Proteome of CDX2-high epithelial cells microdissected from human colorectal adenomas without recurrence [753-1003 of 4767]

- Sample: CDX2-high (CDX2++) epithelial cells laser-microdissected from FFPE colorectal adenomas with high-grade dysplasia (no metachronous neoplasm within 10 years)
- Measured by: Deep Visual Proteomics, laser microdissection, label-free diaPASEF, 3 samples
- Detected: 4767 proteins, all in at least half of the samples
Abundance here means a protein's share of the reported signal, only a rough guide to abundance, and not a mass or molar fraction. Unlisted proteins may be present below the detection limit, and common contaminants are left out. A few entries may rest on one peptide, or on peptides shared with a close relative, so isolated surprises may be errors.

GRPEL1 (GrpE protein homolog 1, mitochondrial) [Q9HAV7]: 0.022%; GET3 (ATPase GET3) [O43681]: 0.022%; RAB5B (Ras-related protein Rab-5B) [P61020]: 0.022%; GTPBP4 (GTP-binding protein 4) [Q9BZE4]: 0.022%; IGHV3OR15-7 (Immunoglobulin heavy variable 3/OR15-7 (pseudogene)) [A0A075B7D8]: 0.022%; ASPH (Aspartyl/asparaginyl beta-hydroxylase) [Q12797]: 0.022%; SLC2A1 (Solute carrier family 2, facilitated glucose transporter member 1) [P11166]: 0.022%; PABPC4 (Polyadenylate-binding protein 4) [Q13310]: 0.022%; PCYOX1 (Prenylcysteine oxidase 1) [Q9UHG3]: 0.022%; EIF2S1 (Eukaryotic translation initiation factor 2 subunit 1) [P05198]: 0.022%; SSBP1 (Single-stranded DNA-binding protein, mitochondrial) [Q04837]: 0.022%; SDHA (Succinate dehydrogenase [ubiquinone] flavoprotein subunit, mitochondrial) [P31040]: 0.022%; C1QBP (Complement component 1 Q subcomponent-binding protein, mitochondrial) [Q07021]: 0.022%; GALM (Galactose mutarotase) [Q96C23]: 0.022%; PDXK (Pyridoxal kinase) [O00764]: 0.022%; PLS1 (Plastin-1) [Q14651]: 0.022%; EIF4H (Eukaryotic translation initiation factor 4H) [Q15056]: 0.022%.
PFKL (ATP-dependent 6-phosphofructokinase, liver type) [P17858]: 0.022%; USP5 (Ubiquitin carboxyl-terminal hydrolase 5) [P45974]: 0.022%; TMED4 (Transmembrane emp24 domain-containing protein 4) [Q7Z7H5]: 0.022%; ABCC3 (ATP-binding cassette sub-family C member 3) [O15438]: 0.022%; PABPN1 (Polyadenylate-binding protein 2) [Q86U42]: 0.022%; ATAD2B (ATPase family AAA domain-containing protein 2B) [Q9ULI0]: 0.022%; RBMXL3 (RNA-binding motif protein, X-linked-like-3) [Q8N7X1]: 0.022%; MAPK13 (Mitogen-activated protein kinase 13) [O15264]: 0.022%; RPL8 (Large ribosomal subunit protein uL2) [P62917]: 0.022%; ITGB1 (Integrin beta-1) [P05556]: 0.022%; SNRPB (Small nuclear ribonucleoprotein-associated proteins B and B') [P14678]: 0.022%; TSPO (Translocator protein) [P30536]: 0.021%; SRSF1 (Serine/arginine-rich splicing factor 1) [Q07955]: 0.021%; SLC17A5 (Sialin) [Q9NRA2]: 0.021%; MRPL50 (Large ribosomal subunit protein mL50) [Q8N5N7]: 0.021%; LAMP2 (Lysosome-associated membrane glycoprotein 2) [P13473]: 0.021%; SH3D19 (SH3 domain-containing protein 19) [A0A0U1RQE4]: 0.021%.
UQCRC2 (Cytochrome b-c1 complex subunit 2, mitochondrial) [P22695]: 0.021%; PCMT1 (Protein-L-isoaspartate(D-aspartate) O-methyltransferase) [P22061]: 0.021%; IGKV3-7 (Probable non-functional immunoglobulin kappa variable 3-7) [A0A075B6H7]: 0.021%; NPEPPS (Puromycin-sensitive aminopeptidase) [P55786]: 0.021%; NUDCD1 (NudC domain-containing protein 1) [Q96RS6]: 0.021%; OXSR1 (Serine/threonine-protein kinase OSR1) [O95747]: 0.021%; EFHD2 (EF-hand domain-containing protein D2) [Q96C19]: 0.021%; ACLY (ATP-citrate synthase) [P53396]: 0.021%; GORASP2 (Golgi reassembly-stacking protein 2) [Q9H8Y8]: 0.021%; ACADS (Short-chain specific acyl-CoA dehydrogenase, mitochondrial) [P16219]: 0.021%; EIF3K (Eukaryotic translation initiation factor 3 subunit K) [Q9UBQ5]: 0.021%; SERPINA1 (Alpha-1-antitrypsin) [P01009]: 0.021%; POLR1D (DNA-directed RNA polymerases I and III subunit RPAC2) [P0DPB6]: 0.021%; SF3B1 (Splicing factor 3B subunit 1) [O75533]: 0.021%; RMDN3 (Regulator of microtubule dynamics protein 3) [Q96TC7]: 0.021%; GTF2I (General transcription factor II-I) [P78347]: 0.021%; DNAJB1 (DnaJ homolog subfamily B member 1) [P25685]: 0.021%.
GALE (UDP-glucose 4-epimerase) [Q14376]: 0.021%; ERP29 (Endoplasmic reticulum resident protein 29) [P30040]: 0.021%; YBX1 (Y-box-binding protein 1) [P67809]: 0.021%; PSMA6 (Proteasome subunit alpha type) [G3V5Z7]: 0.021%; DDAH2 (Putative hydrolase DDAH2) [O95865]: 0.021%; NUMA1 (Nuclear mitotic apparatus protein 1) [Q14980]: 0.021%; STMN1 (Stathmin) [P16949]: 0.021%; ERO1A (ERO1-like protein alpha) [Q96HE7]: 0.02%; EIF3H (Eukaryotic translation initiation factor 3 subunit H) [O15372]: 0.02%; CTBP1 (C-terminal-binding protein 1) [Q13363]: 0.02%; RAB2A (Ras-related protein Rab-2A) [P61019]: 0.02%; SEC24C (Protein transport protein Sec24C) [P53992]: 0.02%; GPD1L (Glycerol-3-phosphate dehydrogenase 1-like protein) [Q8N335]: 0.02%; ANXA7 (Annexin A7) [P20073]: 0.02%; S100A4 (Protein S100-A4) [P26447]: 0.02%; CLDN3 (Claudin-3) [O15551]: 0.02%; SERPINC1 (Antithrombin-III) [P01008]: 0.02%.
LARS2 (Leucine--tRNA ligase, mitochondrial) [Q15031]: 0.02%; SF3A3 (Splicing factor 3A subunit 3) [Q12874]: 0.02%; ACOT1 (Acyl-coenzyme A thioesterase 1) [Q86TX2]: 0.02%; USP39 (Ubiquitin carboxyl-terminal hydrolase 39) [Q53GS9]: 0.02%; EML4 (Echinoderm microtubule-associated protein-like 4) [Q9HC35]: 0.02%; PSMD13 (26S proteasome non-ATPase regulatory subunit 13) [Q9UNM6]: 0.02%; PCNA (Proliferating cell nuclear antigen) [P12004]: 0.02%; PRMT5 (Protein arginine N-methyltransferase 5) [O14744]: 0.02%; CPT1A (Carnitine O-palmitoyltransferase 1, liver isoform) [P50416]: 0.02%; RPL23 (Large ribosomal subunit protein uL14) [P62829]: 0.02%; LAP3 (Cytosol aminopeptidase) [P28838]: 0.02%; NOMO1 (BOS complex subunit NOMO1) [Q15155]: 0.02%; OPA1 (Dynamin-like GTPase OPA1, mitochondrial) [O60313]: 0.02%; DNPEP (Aspartyl aminopeptidase) [E7ETB3]: 0.02%; PBRM1 (Protein polybromo-1) [Q86U86]: 0.02%; HLA-B (HLA class I histocompatibility antigen, B alpha chain) [P01889]: 0.02%; MRPS6 (Small ribosomal subunit protein bS6m) [P82932]: 0.02%.
EXOSC3 (Exosome complex component RRP40) [Q9NQT5]: 0.02%; RAB6A (Ras-related protein Rab-6A) [P20340]: 0.02%; ARPC1A (Actin-related protein 2/3 complex subunit 1A) [Q92747]: 0.02%; ANP32B (Acidic leucine-rich nuclear phosphoprotein 32 family member B) [Q92688]: 0.02%; CYP2S1 (Cytochrome P450 2S1) [Q96SQ9]: 0.02%; TM9SF4 (Transmembrane 9 superfamily member 4) [Q92544]: 0.02%; SCO1 (Protein SCO1 homolog, mitochondrial) [O75880]: 0.02%; KRAS (GTPase KRas) [P01116]: 0.02%; IDH3A (Isocitrate dehydrogenase [NAD] subunit alpha, mitochondrial) [P50213]: 0.019%; ALDOC (Fructose-bisphosphate aldolase C) [P09972]: 0.019%; PHPT1 (14 kDa phosphohistidine phosphatase) [Q9NRX4]: 0.019%; ERMP1 (Endoplasmic reticulum metallopeptidase 1) [Q7Z2K6]: 0.019%; SYPL1 (Synaptophysin-like protein 1) [Q16563]: 0.019%; MARCKSL1 (MARCKS-related protein) [P49006]: 0.019%; ERLIN2 (Erlin-2) [O94905]: 0.019%; TAP2 (Antigen peptide transporter 2) [X5CMH5]: 0.019%; RPL5 (Large ribosomal subunit protein uL18) [P46777]: 0.019%.
MCM7 (DNA replication licensing factor MCM7) [P33993]: 0.019%; ALDH5A1 (Succinate-semialdehyde dehydrogenase, mitochondrial) [P51649]: 0.019%; SEC22B (Vesicle-trafficking protein SEC22b) [O75396]: 0.019%; NMES1 (Normal mucosa of esophagus-specific gene 1 protein) [Q9C002]: 0.019%; GOT1 (Aspartate aminotransferase, cytoplasmic) [P17174]: 0.019%; FAM120A (Constitutive coactivator of PPAR-gamma-like protein 1) [Q9NZB2]: 0.019%; FLNA (Filamin-A) [P21333]: 0.019%; IARS2 (Isoleucine--tRNA ligase, mitochondrial) [Q9NSE4]: 0.019%; NAA80 (N-alpha-acetyltransferase 80) [Q93015]: 0.019%; GNAI2 (Guanine nucleotide-binding protein G(i) subunit alpha-2) [P04899]: 0.019%; USO1 (General vesicular transport factor p115) [O60763]: 0.019%; UBTF (Nucleolar transcription factor 1) [E9PKP7]: 0.019%; ZYX (Zyxin) [Q15942]: 0.019%; ASL (Argininosuccinate lyase) [P04424]: 0.019%; U2AF2 (Splicing factor U2AF 65 kDa subunit) [P26368]: 0.019%; STT3A (Dolichyl-diphosphooligosaccharide--protein glycosyltransferase subunit STT3A) [P46977]: 0.019%; NUCB1 (Nucleobindin-1) [Q02818]: 0.019%.
NIBAN2 (Protein Niban 2) [Q96TA1]: 0.019%; RCC2 (Protein RCC2) [Q9P258]: 0.019%; TMEM33 (Transmembrane protein 33) [P57088]: 0.019%; ARHGAP1 (Rho GTPase-activating protein 1) [Q07960]: 0.019%; SUCLA2 (Succinate--CoA ligase [ADP-forming] subunit beta, mitochondrial) [Q9P2R7]: 0.019%; EIF2S3 (Eukaryotic translation initiation factor 2 subunit 3) [P41091]: 0.019%; NDUFB11 (NADH dehydrogenase [ubiquinone] 1 beta subcomplex subunit 11, mitochondrial) [Q9NX14]: 0.019%; PSMD2 (26S proteasome non-ATPase regulatory subunit 2) [Q13200]: 0.019%; AP2B1 (AP-2 complex subunit beta) [P63010]: 0.019%; SLC25A13 (Electrogenic aspartate/glutamate antiporter SLC25A13, mitochondrial) [Q9UJS0]: 0.019%; NDUFA13 (NADH dehydrogenase [ubiquinone] 1 alpha subcomplex subunit 13) [Q9P0J0]: 0.019%; ADD3 (Gamma-adducin) [Q9UEY8]: 0.019%; NDUFV1 (NADH dehydrogenase [ubiquinone] flavoprotein 1, mitochondrial) [P49821]: 0.019%; DHCR7 (7-dehydrocholesterol reductase) [Q9UBM7]: 0.019%; RALYL (RNA-binding Raly-like protein) [Q86SE5]: 0.018%; PSMD5 (26S proteasome non-ATPase regulatory subunit 5) [Q16401]: 0.018%; DPP3 (Dipeptidyl peptidase 3) [Q9NY33]: 0.018%.
PGRMC2 (Membrane-associated progesterone receptor component 2) [O15173]: 0.018%; TBCA (Tubulin-specific chaperone A) [O75347]: 0.018%; SSB (Lupus La protein) [P05455]: 0.018%; SNRPE (Small nuclear ribonucleoprotein E) [P62304]: 0.018%; EML2 (Echinoderm microtubule-associated protein-like 2) [O95834]: 0.018%; TARS1 (Threonine--tRNA ligase 1, cytoplasmic) [P26639]: 0.018%; LRBA (Lipopolysaccharide-responsive and beige-like anchor protein) [P50851]: 0.018%; ACOT7 (Cytosolic acyl coenzyme A thioester hydrolase) [O00154]: 0.018%; PDAP1 (28 kDa heat- and acid-stable phosphoprotein) [Q13442]: 0.018%; CDK1 (Cyclin-dependent kinase 1) [P06493]: 0.018%; ILKAP (Integrin-linked kinase-associated serine/threonine phosphatase 2C) [Q9H0C8]: 0.018%; ETF1 (Eukaryotic peptide chain release factor subunit 1) [P62495]: 0.018%; PSMC3 (Proteasome 26S subunit, ATPase 3) [E9PKD5]: 0.018%; ITGA2 (Integrin alpha-2) [E7EMF1]: 0.018%; H0YC42 (Tumor protein D52): 0.018%; MYO1A (Unconventional myosin-Ia) [Q9UBC5]: 0.018%; STX7 (Syntaxin-7) [O15400]: 0.018%.
CDV3 (Protein CDV3 homolog) [Q9UKY7]: 0.018%; SERPINB5 (Serpin B5) [P36952]: 0.018%; TPR (Nucleoprotein TPR) [P12270]: 0.018%; GAR1 (H/ACA ribonucleoprotein complex subunit 1) [Q9NY12]: 0.018%; EWSR1 (RNA-binding protein EWS) [Q01844]: 0.018%; ERAP1 (Endoplasmic reticulum aminopeptidase 1) [Q9NZ08]: 0.018%; NUP205 (Nuclear pore complex protein Nup205) [Q92621]: 0.018%; AFG3L2 (Mitochondrial inner membrane m-AAA protease component AFG3L2) [Q9Y4W6]: 0.018%; MRPL37 (Large ribosomal subunit protein mL37) [Q9BZE1]: 0.018%; AUH (Methylglutaconyl-CoA hydratase, mitochondrial) [Q13825]: 0.018%; PCCB (Propionyl-CoA carboxylase beta chain, mitochondrial) [E7EUY3]: 0.018%; CST3 (Cystatin-C) [P01034]: 0.018%; NIT2 (Omega-amidase NIT2) [Q9NQR4]: 0.018%; SCARB2 (Lysosome membrane protein 2) [Q14108]: 0.018%; IPO4 (Importin-4) [Q8TEX9]: 0.018%; PMPCB (Mitochondrial-processing peptidase subunit beta) [O75439]: 0.018%; PMM2 (Phosphomannomutase 2) [O15305]: 0.018%.
PSMB7 (Proteasome subunit beta type-7) [Q99436]: 0.018%; DNM1L (Dynamin-1-like protein) [O00429]: 0.018%; EBNA1BP2 (EBNA1 binding protein 2) [H7C2Q8]: 0.018%; VPS4B (Vacuolar protein sorting-associated protein 4B) [O75351]: 0.017%; DDT (D-dopachrome decarboxylase) [P30046]: 0.017%; SDHB (Succinate dehydrogenase [ubiquinone] iron-sulfur subunit, mitochondrial) [P21912]: 0.017%; CEP164 (Centrosomal protein of 164 kDa) [Q9UPV0]: 0.017%; RDH13 (Retinol dehydrogenase 13) [Q8NBN7]: 0.017%; BZW1 (eIF5-mimic protein 2) [Q7L1Q6]: 0.017%; RANGAP1 (Ran GTPase-activating protein 1) [P46060]: 0.017%; RABL6 (Rab-like protein 6) [Q3YEC7]: 0.017%; DPYSL2 (Dihydropyrimidinase-related protein 2) [A0A1C7CYX9]: 0.017%; ESRP1 (Epithelial splicing regulatory protein 1) [Q6NXG1]: 0.017%; CAPRIN1 (Caprin-1) [Q14444]: 0.017%; ACADSB (Short/branched chain specific acyl-CoA dehydrogenase, mitochondrial) [P45954]: 0.017%; ATAD3A (ATPase family AAA domain-containing protein 3A) [Q9NVI7]: 0.017%; HSPH1 (Heat shock protein 105 kDa) [Q92598]: 0.017%.
LLGL2 (LLGL scribble cell polarity complex component 2) [Q6P1M3]: 0.017%; CAD (Multifunctional protein CAD) [P27708]: 0.017%; PSMD9 (26S proteasome non-ATPase regulatory subunit 9) [O00233]: 0.017%; IGKV3-20 (Immunoglobulin kappa variable 3-20) [P01619]: 0.017%; ESYT1 (Extended synaptotagmin-1) [Q9BSJ8]: 0.017%; RPS12 (Small ribosomal subunit protein eS12) [P25398]: 0.017%; UFL1 (E3 UFM1-protein ligase 1) [O94874]: 0.017%; AP1B1 (AP-1 complex subunit beta-1) [Q10567]: 0.017%; PGM3 (Phosphoacetylglucosamine mutase) [O95394]: 0.017%; FARSA (Phenylalanine--tRNA ligase alpha subunit) [Q9Y285]: 0.017%; FEN1 (Flap endonuclease 1) [P39748]: 0.017%; AKR1C3 (Aldo-keto reductase family 1 member C3) [P42330]: 0.017%; GPAM (Glycerol-3-phosphate acyltransferase 1, mitochondrial) [Q9HCL2]: 0.017%; DHRS7 (Dehydrogenase/reductase SDR family member 7) [Q9Y394]: 0.017%; SEC11A (Signal peptidase complex catalytic subunit SEC11A) [P67812]: 0.017%; PFKFB2 (6-phosphofructo-2-kinase/fructose-2,6-bisphosphatase 2) [O60825]: 0.017%; COL6A1 (Collagen alpha-1(VI) chain) [P12109]: 0.017%.
EPHX2 (Bifunctional epoxide hydrolase 2) [P34913]: 0.017%; SEC61B (Protein transport protein Sec61 subunit beta) [P60468]: 0.017%; CLUH (Clustered mitochondria protein homolog) [O75153]: 0.017%; SRP9 (Signal recognition particle 9 kDa protein) [P49458]: 0.017%; CCT7 (T-complex protein 1 subunit eta) [Q99832]: 0.017%; HEXA (Beta-hexosaminidase subunit alpha) [P06865]: 0.017%; SEC16A (Protein transport protein Sec16A) [O15027]: 0.017%; PPP1R12A (Protein phosphatase 1 regulatory subunit 12A) [O14974]: 0.017%; PSMA2 (Proteasome subunit alpha type-2) [P25787]: 0.017%; PSMC4 (26S proteasome regulatory subunit 6B) [P43686]: 0.017%; TFG (Protein TFG) [Q92734]: 0.017%; SF1 (Splicing factor 1) [Q15637]: 0.017%; DDX27 (Probable ATP-dependent RNA helicase DDX27) [Q96GQ7]: 0.017%; BCAP31 (B-cell receptor-associated protein 31) [P51572]: 0.017%; EPS8L2 (Epidermal growth factor receptor kinase substrate 8-like protein 2) [Q9H6S3]: 0.017%; POLR1C (DNA-directed RNA polymerases I and III subunit RPAC1) [O15160]: 0.016%; LYPLAL1 (Lysophospholipase-like protein 1) [Q5VWZ2]: 0.016%.
PGM1 (Phosphoglucomutase-1) [P36871]: 0.016%; NAGK (N-acetyl-D-glucosamine kinase) [Q9UJ70]: 0.016%; LTA4H (Leukotriene A-4 hydrolase) [P09960]: 0.016%; PLOD1 (Procollagen-lysine,2-oxoglutarate 5-dioxygenase 1) [Q02809]: 0.016%; NHERF1 (Na(+)/H(+) exchange regulatory cofactor NHE-RF1) [O14745]: 0.016%; SCRIB (Protein scribble homolog) [Q14160]: 0.016%; SSRP1 (FACT complex subunit SSRP1) [Q08945]: 0.016%; PFDN2 (Prefoldin subunit 2) [Q9UHV9]: 0.016%; LRRC47 (Leucine-rich repeat-containing protein 47) [Q8N1G4]: 0.016%; RPUSD2 (Pseudouridylate synthase RPUSD2) [Q8IZ73]: 0.016%; MAP1B (Microtubule-associated protein 1B) [P46821]: 0.016%; MUC2 (Mucin 2, oligomeric mucus/gel-forming) [A0A0G2JR65]: 0.016%; PSME2 (Proteasome activator complex subunit 2) [Q9UL46]: 0.016%; DPY30 (Protein dpy-30 homolog) [Q9C005]: 0.016%; FARSB (Phenylalanine--tRNA ligase beta subunit) [Q9NSD9]: 0.016%; OGDH (2-oxoglutarate dehydrogenase complex component E1) [Q02218]: 0.016%; TOMM70 (Mitochondrial import receptor subunit TOM70) [O94826]: 0.016%.
PSME3 (Proteasome activator complex subunit 1) [K9J957]: 0.016%; CCAR1 (Cell division cycle and apoptosis regulator protein 1) [Q8IX12]: 0.016%; LONP1 (Lon protease homolog, mitochondrial) [K7EJE8]: 0.016%; MCM2 (DNA replication licensing factor MCM2) [P49736]: 0.016%; PSMD4 (26S proteasome non-ATPase regulatory subunit 4) [Q5VWC4]: 0.016%; PAK6 (Serine/threonine-protein kinase PAK 6) [Q9NQU5]: 0.016%; DPM3 (Dolichol-phosphate mannosyltransferase subunit 3) [Q9P2X0]: 0.016%; COX7A2 (Cytochrome c oxidase subunit 7A2, mitochondrial) [P14406]: 0.016%; TES (Testin) [Q9UGI8]: 0.016%; AKAP1 (A-kinase anchor protein 1, mitochondrial) [Q92667]: 0.016%; SEPTIN9 (Septin-9) [Q9UHD8]: 0.016%; AP2S1 (AP-2 complex subunit sigma) [P53680]: 0.016%; GRHPR (Glyoxylate reductase/hydroxypyruvate reductase) [Q9UBQ7]: 0.016%.